# Sema4d Semaphorin 4D, Rattus norvegicus

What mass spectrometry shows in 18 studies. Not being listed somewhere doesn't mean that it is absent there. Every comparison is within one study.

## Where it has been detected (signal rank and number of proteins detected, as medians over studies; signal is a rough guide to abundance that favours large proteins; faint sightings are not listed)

  frontal cortex — rank 2100 of 6700 (1 study)
  trigeminal ganglion — rank 2300 of 4800 (1 study)
  brain — rank 2700 of 5700 (2 studies, 2000 to 3300)
  hippocampus — rank 3300 of 8500 (2 studies, 2900 to 3600)
  spinal cord — rank 3000 of 6700 (2 studies, 2600 to 3300)
  medial amygdala — rank 2700 of 4500 (1 study)
  cortical neurons — rank 2700 of 4700 (1 study)
  thymus — rank 2500 of 3800 (1 study)
  nucleus accumbens — rank 3100 of 5900 (2 studies)
  neurointermediate lobe of pituitary — rank 3800 of 7400 (2 studies, 3700 to 3900)
  cerebellum molecular layer — rank 3300 of 5100 (1 study)
  INS-1E cells — rank 6800 of 10000 (1 study)

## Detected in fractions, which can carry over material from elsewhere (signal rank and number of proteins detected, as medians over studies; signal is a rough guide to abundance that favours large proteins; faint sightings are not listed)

  cortical neurons, cell surface — rank 170 of 830 (1 study)
  frontal cortex, synaptosomes — rank 1600 of 6700 (1 study)